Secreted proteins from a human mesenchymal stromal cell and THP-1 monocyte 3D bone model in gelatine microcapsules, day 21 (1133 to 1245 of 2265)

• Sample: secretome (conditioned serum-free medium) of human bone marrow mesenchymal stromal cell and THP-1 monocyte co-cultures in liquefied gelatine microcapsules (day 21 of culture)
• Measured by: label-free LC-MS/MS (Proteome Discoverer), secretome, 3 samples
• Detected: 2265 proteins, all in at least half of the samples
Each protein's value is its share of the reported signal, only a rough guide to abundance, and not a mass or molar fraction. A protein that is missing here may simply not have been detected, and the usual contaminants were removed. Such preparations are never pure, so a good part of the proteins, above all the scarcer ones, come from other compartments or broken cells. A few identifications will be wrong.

{"Gene": "PHF5A", "Accession": "Q7RTV0", "Name": "PHD finger-like domain-containing protein 5A", "Amount (ppm)": 19, "Usual location": "nucleus"}
{"Gene": "SRPX", "Accession": "P78539", "Name": "Sushi repeat-containing protein SRPX", "Amount (ppm)": 19, "Usual location": "cell surface"}
{"Gene": "DENR", "Accession": "O43583", "Name": "Density-regulated protein", "Amount (ppm)": 19, "Usual location": "cytoplasm"}
{"Gene": "HSPA4L", "Accession": "O95757", "Name": "Heat shock 70 kDa protein 4L", "Amount (ppm)": 19, "Usual location": "cytoplasm and nucleus"}
{"Gene": "MAPK14", "Accession": "Q16539", "Name": "Mitogen-activated protein kinase 14", "Amount (ppm)": 19, "Usual location": "cytoplasm and nucleus"}
{"Gene": "PSPH", "Accession": "P78330", "Name": "Phosphoserine phosphatase", "Amount (ppm)": 19, "Usual location": "cytoplasm and cytosol"}
{"Gene": "FNTA", "Accession": "P49354", "Name": "Protein farnesyltransferase/geranylgeranyltransferase type-1 subunit alpha", "Amount (ppm)": 19, "Usual location": ""}
{"Gene": "RPL35A", "Accession": "P18077", "Name": "Large ribosomal subunit protein eL33", "Amount (ppm)": 19, "Usual location": "cytoplasm"}
{"Gene": "NUDT14", "Accession": "O95848", "Name": "Uridine diphosphate glucose pyrophosphatase NUDT14", "Amount (ppm)": 19, "Usual location": "cytoplasm"}
{"Gene": "RPS6", "Accession": "P62753", "Name": "Small ribosomal subunit protein eS6", "Amount (ppm)": 19, "Usual location": "cytoplasm and nucleus"}
{"Gene": "ITGB2", "Accession": "P05107", "Name": "Integrin beta-2", "Amount (ppm)": 18, "Usual location": "cell membrane and membrane raft"}
{"Gene": "TMED9", "Accession": "Q9BVK6", "Name": "Transmembrane emp24 domain-containing protein 9", "Amount (ppm)": 18, "Usual location": "endoplasmic reticulum and Golgi"}
{"Gene": "PPA2", "Accession": "Q9H2U2", "Name": "Inorganic pyrophosphatase 2, mitochondrial", "Amount (ppm)": 18, "Usual location": "mitochondrion"}
{"Gene": "LDLR", "Accession": "P01130", "Name": "Low-density lipoprotein receptor", "Amount (ppm)": 18, "Usual location": "cell membrane and membrane"}
{"Gene": "PSMD4", "Accession": "P55036", "Name": "26S proteasome non-ATPase regulatory subunit 4", "Amount (ppm)": 18, "Usual location": ""}
{"Gene": "DIABLO", "Accession": "Q9NR28", "Name": "Diablo IAP-binding mitochondrial protein", "Amount (ppm)": 18, "Usual location": "mitochondrion and cytoplasm"}
{"Gene": "EIF2A", "Accession": "Q9BY44", "Name": "Eukaryotic translation initiation factor 2A", "Amount (ppm)": 18, "Usual location": ""}
{"Gene": "DCTN2", "Accession": "Q13561", "Name": "Dynactin subunit 2", "Amount (ppm)": 18, "Usual location": "cytoplasm and cytoskeleton"}
{"Gene": "BANF1", "Accession": "O75531", "Name": "Barrier-to-autointegration factor", "Amount (ppm)": 18, "Usual location": "nucleus and chromosome"}
{"Gene": "S100A10", "Accession": "P60903", "Name": "Protein S100-A10", "Amount (ppm)": 18, "Usual location": ""}
{"Gene": "PITHD1", "Accession": "Q9GZP4", "Name": "PITH domain-containing protein 1", "Amount (ppm)": 18, "Usual location": "cytoplasm"}
{"Gene": "CPM", "Accession": "P14384", "Name": "Carboxypeptidase M", "Amount (ppm)": 18, "Usual location": "cell membrane"}
{"Gene": "PLXDC2", "Accession": "Q6UX71", "Name": "Plexin domain-containing protein 2", "Amount (ppm)": 18, "Usual location": "membrane"}
{"Gene": "ACO2", "Accession": "Q99798", "Name": "Aconitate hydratase, mitochondrial", "Amount (ppm)": 18, "Usual location": "mitochondrion"}
{"Gene": "IDE", "Accession": "P14735", "Name": "Insulin-degrading enzyme", "Amount (ppm)": 18, "Usual location": "cytoplasm and cytosol"}
{"Gene": "TARDBP", "Accession": "Q13148", "Name": "TAR DNA-binding protein 43", "Amount (ppm)": 18, "Usual location": "nucleus and cytoplasm"}
{"Gene": "PSPC1", "Accession": "Q8WXF1", "Name": "Paraspeckle component 1", "Amount (ppm)": 18, "Usual location": "nucleus and nucleolus"}
{"Gene": "PSMD12", "Accession": "O00232", "Name": "26S proteasome non-ATPase regulatory subunit 12", "Amount (ppm)": 18, "Usual location": ""}
{"Gene": "HLA-B", "Accession": "P01889", "Name": "HLA class I histocompatibility antigen, B alpha chain", "Amount (ppm)": 18, "Usual location": "cell membrane and endoplasmic reticulum"}
{"Gene": "RPS7", "Accession": "P62081", "Name": "Small ribosomal subunit protein eS7", "Amount (ppm)": 18, "Usual location": "cytoplasm and cytoskeleton"}
{"Gene": "FEN1", "Accession": "P39748", "Name": "Flap endonuclease 1", "Amount (ppm)": 18, "Usual location": "nucleus and nucleolus"}
{"Gene": "DDOST", "Accession": "P39656", "Name": "Dolichyl-diphosphooligosaccharide--protein glycosyltransferase 48 kDa subunit", "Amount (ppm)": 18, "Usual location": "endoplasmic reticulum"}
{"Gene": "LIMS1", "Accession": "P48059", "Name": "LIM and senescent cell antigen-like-containing domain protein 1", "Amount (ppm)": 18, "Usual location": "cell junction and focal adhesion"}
{"Gene": "PSMD11", "Accession": "O00231", "Name": "26S proteasome non-ATPase regulatory subunit 11", "Amount (ppm)": 17, "Usual location": "nucleus and cytoplasm"}
{"Gene": "STXBP2", "Accession": "Q15833", "Name": "Syntaxin-binding protein 2", "Amount (ppm)": 17, "Usual location": ""}
{"Gene": "PSMD1", "Accession": "Q99460", "Name": "26S proteasome non-ATPase regulatory subunit 1", "Amount (ppm)": 17, "Usual location": ""}
{"Gene": "TCEAL3", "Accession": "Q969E4", "Name": "Transcription elongation factor A protein-like 3", "Amount (ppm)": 17, "Usual location": "nucleus"}
{"Gene": "GMPS", "Accession": "P49915", "Name": "GMP synthase [glutamine-hydrolyzing]", "Amount (ppm)": 17, "Usual location": "cytoplasm and cytosol"}
{"Gene": "HADH", "Accession": "Q16836", "Name": "Hydroxyacyl-coenzyme A dehydrogenase, mitochondrial", "Amount (ppm)": 17, "Usual location": "mitochondrion"}
{"Gene": "CRK", "Accession": "P46108", "Name": "Adapter molecule crk", "Amount (ppm)": 17, "Usual location": "cytoplasm and cell membrane"}
{"Gene": "BCAT1", "Accession": "P54687", "Name": "Branched-chain-amino-acid aminotransferase, cytosolic", "Amount (ppm)": 17, "Usual location": "cytoplasm"}
{"Gene": "PPP1R12A", "Accession": "O14974", "Name": "Protein phosphatase 1 regulatory subunit 12A", "Amount (ppm)": 17, "Usual location": "cytoplasm and cytoskeleton"}
{"Gene": "NOP56", "Accession": "O00567", "Name": "Nucleolar protein 56", "Amount (ppm)": 17, "Usual location": "nucleus and nucleolus"}
{"Gene": "PTK2B", "Accession": "Q14289", "Name": "Protein-tyrosine kinase 2-beta", "Amount (ppm)": 17, "Usual location": "cytoplasm and perinuclear region"}
{"Gene": "HDHD2", "Accession": "Q9H0R4", "Name": "Haloacid dehalogenase-like hydrolase domain-containing protein 2", "Amount (ppm)": 17, "Usual location": ""}
{"Gene": "CAMK2D", "Accession": "Q13557", "Name": "Calcium/calmodulin-dependent protein kinase type II subunit delta", "Amount (ppm)": 17, "Usual location": "cell membrane and sarcolemma"}
{"Gene": "WAS", "Accession": "P42768", "Name": "Actin nucleation-promoting factor WAS", "Amount (ppm)": 17, "Usual location": "cytoplasm and cytoskeleton"}
{"Gene": "HADHA", "Accession": "P40939", "Name": "Trifunctional enzyme subunit alpha, mitochondrial", "Amount (ppm)": 17, "Usual location": "mitochondrion"}
{"Gene": "SRPX2", "Accession": "O60687", "Name": "Sushi repeat-containing protein SRPX2", "Amount (ppm)": 17, "Usual location": "secreted and cytoplasm"}
{"Gene": "DDX46", "Accession": "Q7L014", "Name": "Probable ATP-dependent RNA helicase DDX46", "Amount (ppm)": 17, "Usual location": "nucleus and cajal body"}
{"Gene": "KHSRP", "Accession": "Q92945", "Name": "Far upstream element-binding protein 2", "Amount (ppm)": 17, "Usual location": "nucleus and cytoplasm"}
{"Gene": "G3BP2", "Accession": "Q9UN86", "Name": "Ras GTPase-activating protein-binding protein 2", "Amount (ppm)": 17, "Usual location": "cytoplasm and stress granule"}
{"Gene": "KPNA3", "Accession": "O00505", "Name": "Importin subunit alpha-4", "Amount (ppm)": 17, "Usual location": "cytoplasm and nucleus"}
{"Gene": "FBLN5", "Accession": "Q9UBX5", "Name": "Fibulin-5", "Amount (ppm)": 17, "Usual location": "secreted and extracellular space"}
{"Gene": "ERH", "Accession": "P84090", "Name": "Enhancer of rudimentary homolog", "Amount (ppm)": 17, "Usual location": "nucleus"}
{"Gene": "GMFB", "Accession": "P60983", "Name": "Glia maturation factor beta", "Amount (ppm)": 17, "Usual location": ""}
{"Gene": "MKI67", "Accession": "P46013", "Name": "Proliferation marker protein Ki-67", "Amount (ppm)": 17, "Usual location": "chromosome and nucleus"}
{"Gene": "NUDCD1", "Accession": "Q96RS6", "Name": "NudC domain-containing protein 1", "Amount (ppm)": 17, "Usual location": "cytoplasm and nucleus"}
{"Gene": "RPL22", "Accession": "P35268", "Name": "Large ribosomal subunit protein eL22", "Amount (ppm)": 16, "Usual location": "cytoplasm"}
{"Gene": "SRRT", "Accession": "Q9BXP5", "Name": "Serrate RNA effector molecule homolog", "Amount (ppm)": 16, "Usual location": "nucleus and nucleoplasm"}
{"Gene": "SCRN1", "Accession": "Q12765", "Name": "Secernin-1", "Amount (ppm)": 16, "Usual location": "cytoplasm"}
{"Gene": "IFI35", "Accession": "P80217", "Name": "Interferon-induced 35 kDa protein", "Amount (ppm)": 16, "Usual location": "cytoplasm and nucleus"}
{"Gene": "GATM", "Accession": "P50440", "Name": "Glycine amidinotransferase, mitochondrial", "Amount (ppm)": 16, "Usual location": "mitochondrion and cytoplasm"}
{"Gene": "CUL1", "Accession": "Q13616", "Name": "Cullin-1", "Amount (ppm)": 16, "Usual location": ""}
{"Gene": "PDS5B", "Accession": "Q9NTI5", "Name": "Sister chromatid cohesion protein PDS5 homolog B", "Amount (ppm)": 16, "Usual location": "nucleus"}
{"Gene": "GLB1", "Accession": "P16278", "Name": "Beta-galactosidase", "Amount (ppm)": 16, "Usual location": "lysosome and cytoplasm"}
{"Gene": "RPL23A", "Accession": "P62750", "Name": "Large ribosomal subunit protein uL23", "Amount (ppm)": 16, "Usual location": "cytoplasm and nucleus"}
{"Gene": "CD81", "Accession": "P60033", "Name": "CD81 antigen", "Amount (ppm)": 16, "Usual location": "cell membrane and basolateral cell membrane"}
{"Gene": "CSF1R", "Accession": "P07333", "Name": "Macrophage colony-stimulating factor 1 receptor", "Amount (ppm)": 16, "Usual location": "cell membrane"}
{"Gene": "NNMT", "Accession": "P40261", "Name": "Nicotinamide N-methyltransferase", "Amount (ppm)": 16, "Usual location": "cytoplasm"}
{"Gene": "DNAJC7", "Accession": "Q99615", "Name": "DnaJ homolog subfamily C member 7", "Amount (ppm)": 16, "Usual location": "cytoplasm and nucleus"}
{"Gene": "SRRM2", "Accession": "Q9UQ35", "Name": "Serine/arginine repetitive matrix protein 2", "Amount (ppm)": 16, "Usual location": "nucleus"}
{"Gene": "PGRMC2", "Accession": "O15173", "Name": "Membrane-associated progesterone receptor component 2", "Amount (ppm)": 16, "Usual location": "membrane and nucleus"}
{"Gene": "DNAJC3", "Accession": "Q13217", "Name": "DnaJ homolog subfamily C member 3", "Amount (ppm)": 16, "Usual location": "endoplasmic reticulum"}
{"Gene": "ITGA5", "Accession": "P08648", "Name": "Integrin alpha-5", "Amount (ppm)": 16, "Usual location": "cell membrane and cell junction"}
{"Gene": "UBE2D3", "Accession": "P61077", "Name": "Ubiquitin-conjugating enzyme E2 D3", "Amount (ppm)": 16, "Usual location": "cell membrane and endosome membrane"}
{"Gene": "AP3B1", "Accession": "O00203", "Name": "AP-3 complex subunit beta-1", "Amount (ppm)": 16, "Usual location": "cytoplasmic vesicle and clathrin-coated vesicle membrane"}
{"Gene": "IMPDH2", "Accession": "P12268", "Name": "Inosine-5'-monophosphate dehydrogenase 2", "Amount (ppm)": 16, "Usual location": "cytoplasm and nucleus"}
{"Gene": "AMPD2", "Accession": "Q01433", "Name": "AMP deaminase 2", "Amount (ppm)": 16, "Usual location": ""}
{"Gene": "CD151", "Accession": "P48509", "Name": "CD151 antigen", "Amount (ppm)": 16, "Usual location": "cell membrane"}
{"Gene": "TRIR", "Accession": "Q9BQ61", "Name": "Telomerase RNA component interacting RNase", "Amount (ppm)": 16, "Usual location": ""}
{"Gene": "DDX1", "Accession": "Q92499", "Name": "ATP-dependent RNA helicase DDX1", "Amount (ppm)": 16, "Usual location": "nucleus and cytoplasm"}
{"Gene": "VPS4B", "Accession": "O75351", "Name": "Vacuolar protein sorting-associated protein 4B", "Amount (ppm)": 16, "Usual location": "late endosome membrane"}
{"Gene": "RAB14", "Accession": "P61106", "Name": "Ras-related protein Rab-14", "Amount (ppm)": 16, "Usual location": "recycling endosome and early endosome membrane"}
{"Gene": "ADK", "Accession": "P55263", "Name": "Adenosine kinase", "Amount (ppm)": 16, "Usual location": "nucleus and cytoplasm"}
{"Gene": "ASF1A", "Accession": "Q9Y294", "Name": "Histone chaperone ASF1A", "Amount (ppm)": 16, "Usual location": "nucleus and chromosome"}
{"Gene": "PLRG1", "Accession": "O43660", "Name": "Pleiotropic regulator 1", "Amount (ppm)": 16, "Usual location": "nucleus"}
{"Gene": "MYL1", "Accession": "P05976", "Name": "Myosin light chain 1/3, skeletal muscle isoform", "Amount (ppm)": 16, "Usual location": ""}
{"Gene": "TUFM", "Accession": "P49411", "Name": "Elongation factor Tu, mitochondrial", "Amount (ppm)": 15, "Usual location": "mitochondrion"}
{"Gene": "IPO9", "Accession": "Q96P70", "Name": "Importin-9", "Amount (ppm)": 15, "Usual location": "cytoplasm and nucleus"}
{"Gene": "LUC7L2", "Accession": "Q9Y383", "Name": "Putative RNA-binding protein Luc7-like 2", "Amount (ppm)": 15, "Usual location": "nucleus and nucleoplasm"}
{"Gene": "VPS29", "Accession": "Q9UBQ0", "Name": "Vacuolar protein sorting-associated protein 29", "Amount (ppm)": 15, "Usual location": "cytoplasm and membrane"}
{"Gene": "DNPEP", "Accession": "Q9ULA0", "Name": "Aspartyl aminopeptidase", "Amount (ppm)": 15, "Usual location": "cytoplasm"}
{"Gene": "PCMT1", "Accession": "P22061", "Name": "Protein-L-isoaspartate(D-aspartate) O-methyltransferase", "Amount (ppm)": 15, "Usual location": "cytoplasm and cytosol"}
{"Gene": "MX1", "Accession": "P20591", "Name": "Interferon-induced GTP-binding protein Mx1", "Amount (ppm)": 15, "Usual location": "cytoplasm and endoplasmic reticulum"}
{"Gene": "H1-10", "Accession": "Q92522", "Name": "Histone H1.10", "Amount (ppm)": 15, "Usual location": "nucleus and chromosome"}
{"Gene": "SARS1", "Accession": "P49591", "Name": "Serine--tRNA ligase, cytoplasmic", "Amount (ppm)": 15, "Usual location": "cytoplasm and nucleus"}
{"Gene": "EIF4G2", "Accession": "P78344", "Name": "Eukaryotic translation initiation factor 4 gamma 2", "Amount (ppm)": 15, "Usual location": ""}
{"Gene": "GGPS1", "Accession": "O95749", "Name": "Geranylgeranyl pyrophosphate synthase", "Amount (ppm)": 15, "Usual location": "cytoplasm and perinuclear region"}
{"Gene": "PACSIN2", "Accession": "Q9UNF0", "Name": "Protein kinase C and casein kinase substrate in neurons protein 2", "Amount (ppm)": 15, "Usual location": "cytoplasm and cytoskeleton"}
{"Gene": "CNOT3", "Accession": "O75175", "Name": "CCR4-NOT transcription complex subunit 3", "Amount (ppm)": 15, "Usual location": "cytoplasm and nucleus"}
{"Gene": "NQO1", "Accession": "P15559", "Name": "NAD(P)H dehydrogenase [quinone] 1", "Amount (ppm)": 15, "Usual location": "cytoplasm and cytosol"}
{"Gene": "NME3", "Accession": "Q13232", "Name": "Nucleoside diphosphate kinase 3", "Amount (ppm)": 15, "Usual location": "mitochondrion and cytoplasm"}
{"Gene": "RPL18A", "Accession": "Q02543", "Name": "Large ribosomal subunit protein eL20", "Amount (ppm)": 15, "Usual location": "cytoplasm"}
{"Gene": "LGSN", "Accession": "Q5TDP6", "Name": "Lengsin", "Amount (ppm)": 15, "Usual location": ""}
{"Gene": "MTA2", "Accession": "O94776", "Name": "Metastasis-associated protein MTA2", "Amount (ppm)": 15, "Usual location": "nucleus"}
{"Gene": "PSMD13", "Accession": "Q9UNM6", "Name": "26S proteasome non-ATPase regulatory subunit 13", "Amount (ppm)": 15, "Usual location": ""}
{"Gene": "PFKP", "Accession": "Q01813", "Name": "ATP-dependent 6-phosphofructokinase, platelet type", "Amount (ppm)": 15, "Usual location": "cytoplasm"}
{"Gene": "MMP14", "Accession": "P50281", "Name": "Matrix metalloproteinase-14", "Amount (ppm)": 15, "Usual location": "cell membrane and melanosome"}
{"Gene": "TOP2B", "Accession": "Q02880", "Name": "DNA topoisomerase 2-beta", "Amount (ppm)": 15, "Usual location": "nucleus and nucleolus"}
{"Gene": "GK", "Accession": "P32189", "Name": "Glycerol kinase", "Amount (ppm)": 15, "Usual location": "mitochondrion and nucleus"}
{"Gene": "CCN1", "Accession": "O00622", "Name": "CCN family member 1", "Amount (ppm)": 15, "Usual location": "secreted"}
{"Gene": "INPP5D", "Accession": "Q92835", "Name": "Phosphatidylinositol 3,4,5-trisphosphate 5-phosphatase 1", "Amount (ppm)": 15, "Usual location": "cytoplasm and cell membrane"}